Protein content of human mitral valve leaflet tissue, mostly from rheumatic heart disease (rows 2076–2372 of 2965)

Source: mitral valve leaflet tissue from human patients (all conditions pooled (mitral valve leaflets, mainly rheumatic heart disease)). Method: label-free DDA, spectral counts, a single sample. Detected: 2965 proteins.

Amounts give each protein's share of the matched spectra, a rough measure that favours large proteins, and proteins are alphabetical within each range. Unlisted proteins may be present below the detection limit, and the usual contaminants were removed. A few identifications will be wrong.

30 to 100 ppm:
* ADPRS (ADP-ribosylhydrolase ARH3)
* AP3D1 (AP-3 complex subunit delta-1)
* ATP6V1D (V-type proton ATPase subunit D)
* BST2 (Bone marrow stromal antigen 2)
* COL16A1 (Collagen alpha-1(XVI) chain)
* COL21A1 (Collagen alpha-1(XXI) chain)
* CREB1 (Cyclic AMP-responsive element-binding protein 1)
* CRLF1 (Cytokine receptor-like factor 1)
* CTSS (Cathepsin S)
* EXOC7 (Exocyst complex component 7)
* FAHD1 (Oxaloacetate tautomerase FAHD1, mitochondrial)
* FXN (Frataxin, mitochondrial)
* GCDH (Glutaryl-CoA dehydrogenase, mitochondrial)
* GHITM (Growth hormone-inducible transmembrane protein)
* GOLM2 (Protein GOLM2)
* HMGN5 (High mobility group nucleosome-binding domain-containing protein 5)
* HS1BP3 (HCLS1-binding protein 3)
* J3QQQ9 (KOW domain-containing protein)
* LACTB (Serine beta-lactamase-like protein LACTB, mitochondrial)
* LHPP (Phospholysine phosphohistidine inorganic pyrophosphate phosphatase)
* LSM14A (Protein LSM14 homolog A)
* LYN (Tyrosine-protein kinase Lyn)
* NOMO2 (BOS complex subunit NOMO2)
* NUDT4 (Diphosphoinositol polyphosphate phosphohydrolase 2)
* PARVB (Beta-parvin)
* PDIA5 (Protein disulfide-isomerase A5)
* PON2 (Paraoxonase)
* PPP1R12B (Protein phosphatase 1 regulatory subunit 12B)
* PPP1R12C (Protein phosphatase 1 regulatory subunit 12C)
* RDH14 (Retinol dehydrogenase 14)
* RELCH (RAB11-binding protein RELCH)
* RWDD1 (RWD domain-containing protein 1)
* SELL (L-selectin)
* SGCE (Epsilon-sarcoglycan)
* SHMT1 (Serine hydroxymethyltransferase, cytosolic)
* SLC27A1 (Long-chain fatty acid transport protein 1)
* SNF8 (Vacuolar-sorting protein SNF8)
* SNX12 (Sorting nexin-12)
* SYNJ2BP (Synaptojanin-2-binding protein)

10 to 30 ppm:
* AASS (Alpha-aminoadipic semialdehyde synthase, mitochondrial)
* ACAA1 (3-ketoacyl-CoA thiolase, peroxisomal)
* ACAD8 (Isobutyryl-CoA dehydrogenase, mitochondrial)
* ACYP2 (Acylphosphatase-2)
* ADH4 (All-trans-retinol dehydrogenase [NAD(+)] ADH4)
* ADHFE1 (Hydroxyacid-oxoacid transhydrogenase, mitochondrial)
* ADSS1 (Adenylosuccinate synthetase isozyme 1)
* ALCAM (CD166 antigen)
* ALDH5A1 (Succinate-semialdehyde dehydrogenase, mitochondrial)
* ANGPTL7 (Angiopoietin-related protein 7)
* ANTXR2 (Anthrax toxin receptor)
* AP2S1 (AP complex subunit sigma)
* AP3B1 (AP-3 complex subunit beta-1)
* APOBEC2 (C->U-editing enzyme APOBEC-2)
* APOC4 (Apolipoprotein C-IV)
* ARMC1 (Armadillo repeat-containing protein 1)
* ARPC1A (Actin-related protein 2/3 complex subunit 1A)
* ASMTL (Probable bifunctional dTTP/UTP pyrophosphatase/methyltransferase protein)
* ATAD1 (Outer mitochondrial transmembrane helix translocase)
* ATP1A2 (Sodium/potassium-transporting ATPase subunit alpha)
* ATP1A3 (Sodium/potassium-transporting ATPase subunit alpha-3)
* ATP6V1H (V-type proton ATPase subunit H)
* ATPAF1 (ATP synthase mitochondrial F1 complex assembly factor 1)
* B3GLCT (Beta-1,3-glucosyltransferase)
* BCL2L13 (Bcl-2-like protein 13)
* BDH1 (D-beta-hydroxybutyrate dehydrogenase, mitochondrial)
* BHMT (Betaine--homocysteine S-methyltransferase 1)
* C12orf57 (Protein C10)
* CADM3 (Cell adhesion molecule 3)
* CAMK2B (Calcium/calmodulin-dependent protein kinase type II subunit beta)
* CAMP (Cathelicidin antimicrobial peptide)
* CAPS (Calcyphosin)
* CCDC22 (Coiled-coil domain-containing protein 22)
* CCDC47 (PAT complex subunit CCDC47)
* CCNY (Cyclin-Y)
* CDC42BPB (Serine/threonine-protein kinase MRCK beta)
* CDC42EP4 (Cdc42 effector protein 4)
* CDV3 (Protein CDV3 homolog)
* CES2 (Cocaine esterase)
* CLIC5 (Chloride intracellular channel protein 5)
* CLINT1 (Clathrin interactor 1)
* CMAS (N-acylneuraminate cytidylyltransferase)
* CNRIP1 (CB1 cannabinoid receptor-interacting protein 1)
* COA3 (Cytochrome c oxidase assembly factor 3 homolog, mitochondrial)
* COL5A1 (Collagen alpha-1(V) chain)
* COPS6 (COP9 signalosome complex subunit 6)
* COPS7A (COP9 signalosome complex subunit 7a)
* COPZ1 (Coatomer subunit zeta)
* COQ6 (Ubiquinone biosynthesis monooxygenase COQ6, mitochondrial)
* CPA3 (Mast cell carboxypeptidase A)
* CPVL (Probable serine carboxypeptidase CPVL)
* CTNNA3 (Catenin alpha-3)
* CTSC (Dipeptidyl peptidase 1)
* CTSF (Cathepsin F)
* CUL2 (Cullin-2)
* DARS2 (Aspartate--tRNA ligase, mitochondrial)
* DCTN4 (Dynactin subunit 4)
* DDI2 (Protein DDI1 homolog 2)
* DHRS4 (Dehydrogenase/reductase SDR family member 4)
* DKK3 (Dickkopf-related protein 3)
* DLGAP4 (Disks large-associated protein 4)
* DNAJA3 (DnaJ homolog subfamily A member 3, mitochondrial)
* DNAJA4 (DnaJ homolog subfamily A member 4)
* DNAJB2 (DnaJ homolog subfamily B member 2)
* DRG2 (Developmentally-regulated GTP-binding protein 2)
* DST (Dystonin)
* E9PSI1 (Transmembrane 9 superfamily member)
* ECE1 (Endothelin-converting enzyme 1)
* ECHDC3 (Enoyl-CoA hydratase domain-containing protein 3, mitochondrial)
* EIF2B3 (Translation initiation factor eIF2B subunit gamma)
* ELMO1 (Engulfment and cell motility protein 1)
* ELOB (Elongin-B)
* EMC1 (ER membrane protein complex subunit 1)
* EPB42 (Protein 4.2)
* ERC1 (ELKS/Rab6-interacting/CAST family member 1)
* ETF1 (Eukaryotic peptide chain release factor subunit 1)
* EXOC2 (Exocyst complex component 2)
* EXOC5 (Exocyst complex component 5)
* EXOC6B (Exocyst complex component 6B)
* EXOC8 (Exocyst complex component 8)
* FAM114A2 (Protein FAM114A2)
* FAM180A (Protein FAM180A)
* FCN2 (Ficolin-2)
* FETUB (Fetuin-B)
* FGL1 (Fibrinogen-like protein 1)
* FMNL3 (Formin-like protein 3)
* FMR1 (Synaptic functional regulator FMR1)
* FN3K (Fructosamine-3-kinase)
* GAP43 (Neuromodulin)
* GATM (Glycine amidinotransferase)
* GBP2 (Guanylate-binding protein 2)
* GCN1 (Stalled ribosome sensor GCN1)
* GGT2P (Inactive glutathione hydrolase 2)
* GIT2 (ARF GTPase-activating protein GIT2)
* GJA1 (Gap junction alpha-1 protein)
* GSPT1 (Eukaryotic peptide chain release factor GTP-binding subunit ERF3A)
* GTF2I (General transcription factor II-I)
* GUCY1B1 (Guanylate cyclase)
* GULP1 (PTB domain-containing engulfment adapter protein 1)
* HCFC1 (Host cell factor 1)
* HDHD2 (Haloacid dehalogenase-like hydrolase domain-containing protein 2)
* HGFAC (Hepatocyte growth factor activator)
* HLA-E (HLA class I histocompatibility antigen, alpha chain E)
* HMOX2 (Heme oxygenase (biliverdin-producing))
* HSPA4L (Heat shock 70 kDa protein 4L)
* HTRA2 (Serine protease HTRA2, mitochondrial)
* HTRA3 (Serine protease HTRA3)
* IKBIP (Inhibitor of nuclear factor kappa-B kinase-interacting protein)
* ILVBL (2-hydroxyacyl-CoA lyase 2)
* INMT-MINDY4 (INMT-MINDY4 readthrough (NMD candidate))
* IPO9 (Importin-9)
* ITIH5 (Inter-alpha (Globulin) inhibitor H5, isoform CRA_e)
* ITSN1 (Intersectin-1)
* JPH2 (Junctophilin-2)
* KRT18 (Keratin, type I cytoskeletal 18)
* LAMC3 (Laminin subunit gamma-3)
* LDHD (Probable D-lactate dehydrogenase, mitochondrial)
* LMO7 (LIM domain only protein 7)
* LPCAT2 (Lysophosphatidylcholine acyltransferase 2)
* LSM7 (U6 snRNA-associated Sm-like protein LSm7)
* LSP1 (Lymphocyte-specific protein 1)
* LTBP4 (Latent-transforming growth factor beta-binding protein 4)
* LUC7L3 (Luc7-like protein 3)
* LYPLA1 (Acyl-protein thioesterase 1)
* MACF1 (Microtubule-actin cross-linking factor 1, isoforms 1/2/3/5)
* MAN2B1 (Lysosomal alpha-mannosidase)
* MAP1S (Microtubule-associated protein 1S)
* MCEE (Methylmalonyl-CoA epimerase, mitochondrial)
* MCTS1 (Malignant T-cell-amplified sequence 1)
* METAP2 (Methionine aminopeptidase 2)
* MICAL1 ([F-actin]-monooxygenase MICAL1)
* MMP12 (Macrophage metalloelastase)
* MOB1B (MOB kinase activator 1B)
* MPC2 (Mitochondrial pyruvate carrier)
* MPI (Mannose-6-phosphate isomerase)
* MPP1 (55 kDa erythrocyte membrane protein)
* MRPS23 (28S ribosomal protein S23, mitochondrial)
* MSI2 (RNA-binding protein Musashi homolog 2)
* MSRA (Mitochondrial peptide methionine sulfoxide reductase)
* MT-ND1 (NADH-ubiquinone oxidoreductase chain 1)
* MTCH2 (Mitochondrial carrier homolog 2)
* MTX2 (Metaxin-2)
* MYO18A (Unconventional myosin-XVIIIa)
* NAGA (Alpha-N-acetylgalactosaminidase)
* NCK1 (SH2/SH3 adapter protein NCK1)
* NCKIPSD (NCK-interacting protein with SH3 domain)
* NDUFA3 (NADH dehydrogenase [ubiquinone] 1 alpha subcomplex subunit 3)
* NDUFA7 (NADH dehydrogenase [ubiquinone] 1 alpha subcomplex subunit 7)
* NDUFAF4 (NADH dehydrogenase [ubiquinone] 1 alpha subcomplex assembly factor 4)
* NDUFB3 (NADH dehydrogenase [ubiquinone] 1 beta subcomplex subunit 3)
* NDUFC2 (NADH dehydrogenase [ubiquinone] 1 subunit C2)
* NDUFS5 (NADH dehydrogenase [ubiquinone] iron-sulfur protein 5)
* NEDD4 (E3 ubiquitin-protein ligase NEDD4)
* NFIB (Nuclear factor 1 B-type)
* NLRX1 (NLR family member X1)
* NOL3 (Nucleolar protein 3)
* NOP58 (Nucleolar protein 58)
* NPL (N-acetylneuraminate lyase)
* NPLOC4 (Nuclear protein localization protein 4 homolog)
* NPPA (Natriuretic peptides A)
* NUBPL (Iron-sulfur cluster transfer protein NUBPL)
* OGA (Protein O-GlcNAcase)
* OSBPL8 (Oxysterol-binding protein-related protein 8)
* P4HA2 (Prolyl 4-hydroxylase subunit alpha-2)
* PABPC4 (Polyadenylate-binding protein 4)
* PALMD (Palmdelphin)
* PAM (Peptidyl-glycine alpha-amidating monooxygenase)
* PAMR1 (Inactive serine protease PAMR1)
* PCYT1A (Choline-phosphate cytidylyltransferase A)
* PDK3 ([Pyruvate dehydrogenase (acetyl-transferring)] kinase isozyme 3, mitochondrial)
* PGM3 (Phosphoacetylglucosamine mutase)
* PHYKPL (5-phosphohydroxy-L-lysine phospho-lyase)
* PLAA (Phospholipase A-2-activating protein)
* PLEK (Pleckstrin)
* PLGRKT (Plasminogen receptor (KT))
* PLVAP (Plasmalemma vesicle-associated protein)
* PMPCA (Mitochondrial-processing peptidase subunit alpha)
* PMPCB (Mitochondrial-processing peptidase subunit beta)
* PODXL (Podocalyxin)
* PPBP (Platelet basic protein)
* PPM1B (Protein phosphatase 1B)
* PPP1CC (Serine/threonine-protein phosphatase PP1-gamma catalytic subunit)
* PPP1R1B (DARPP-32)
* PRPH (Peripherin)
* PRPSAP1 (Phosphoribosyl pyrophosphate synthase-associated protein 1)
* PRTN3 (Myeloblastin)
* PUF60 (60 kDa poly(U)-binding-splicing factor)
* PURB (Transcriptional regulator protein Pur-beta)
* QNG1 (Queuosine 5'-phosphate N-glycosylase/hydrolase)
* RAB12 (Ras-related protein Rab-12)
* RAB5A (Ras-related protein Rab-5A)
* RDH11 (Retinol dehydrogenase 11)
* RDH13 (Retinol dehydrogenase 13)
* RILPL1 (RILP-like protein 1)
* RMDN3 (Regulator of microtubule dynamics protein 3)
* RPS23 (Small ribosomal subunit protein uS12)
* RRM2B (Ribonucleoside-diphosphate reductase subunit M2 B)
* RTCA (RNA 3'-terminal phosphate cyclase)
* RUFY1 (RUN and FYVE domain-containing protein 1)
* SDF4 (45 kDa calcium-binding protein)
* SEC24D (Protein transport protein Sec24D)
* SERINC1 (Serine incorporator 1)
* SF3B3 (Splicing factor 3B subunit 3)
* SFRP2 (Secreted frizzled-related protein 2)
* SGCA (Alpha-sarcoglycan)
* SH3BGR (SH3 domain-binding glutamic acid-rich protein)
* SH3D19 (SH3 domain-containing protein 19)
* SIAE (Sialate O-acetylesterase)
* SIRPA (Tyrosine-protein phosphatase non-receptor type substrate 1)
* SLC25A20 (Mitochondrial carnitine/acylcarnitine carrier protein)
* SLC39A14 (Metal cation symporter ZIP14)
* SLIT2 (Slit homolog 2 protein)
* SNAP29 (Synaptosomal-associated protein 29)
* SNRPF (Small nuclear ribonucleoprotein F)
* SNX8 (Sorting nexin-8)
* SPON2 (Spondin-2)
* SSH3 (Protein phosphatase Slingshot homolog 3)
* STAT2 (Signal transducer and activator of transcription 2)
* STBD1 (Starch-binding domain-containing protein 1)
* STK38L (Serine/threonine-protein kinase 38-like)
* STRAP (Serine-threonine kinase receptor-associated protein)
* STUB1 (E3 ubiquitin-protein ligase CHIP)
* TBC1D4 (TBC1 domain family member 4)
* TCEA1 (Transcription elongation factor A protein 1)
* TCEAL3 (Transcription elongation factor A protein-like 3)
* TCEAL4 (Transcription elongation factor A protein-like 4)
* TMBIM6 (Bax inhibitor 1)
* TMED7 (Transmembrane emp24 domain-containing protein 7)
* TMEM65 (Transmembrane protein 65)
* TMOD3 (Tropomodulin-3)
* TNFRSF11B (Tumor necrosis factor receptor superfamily member 11B)
* TNNI1 (Troponin I, slow skeletal muscle)
* TNS2 (Tensin-2)
* TNS3 (Tensin-3)
* TUBA8 (Tubulin alpha chain)
* TXNDC12 (Thioredoxin domain-containing protein 12)
* UBE2M (NEDD8-conjugating enzyme Ubc12)
* UBE4A (Ubiquitin conjugation factor E4 A)
* UBLCP1 (Ubiquitin-like domain-containing CTD phosphatase 1)
* UCHL5 (Ubiquitin carboxyl-terminal hydrolase isozyme L5)
* UFD1 (Ubiquitin recognition factor in ER-associated degradation protein 1)
* UMPS (Uridine 5'-monophosphate synthase)
* UNC45A (Protein unc-45 homolog A)
* USP7 (Ubiquitin carboxyl-terminal hydrolase 7)
* VASN (Vasorin)
* VPS18 (Vacuolar protein sorting-associated protein 18 homolog)
* VPS25 (Vacuolar protein-sorting-associated protein 25)
* VPS26B (Vacuolar protein sorting-associated protein 26B)
* VPS29 (Vacuolar protein sorting-associated protein 29)
* VPS4B (Vacuolar protein sorting-associated protein 4B)
* VSNL1 (Visinin-like protein 1)
* VWA1 (von Willebrand factor A domain-containing protein 1)
* VWA5A (von Willebrand factor A domain-containing protein 5A)
* WASHC4 (WASH complex subunit 4)
* WASHC5 (WASH complex subunit 5)
* WNK1 (Serine/threonine-protein kinase WNK1)
* XPO7 (Exportin-7)
* YKT6 (Synaptobrevin homolog YKT6)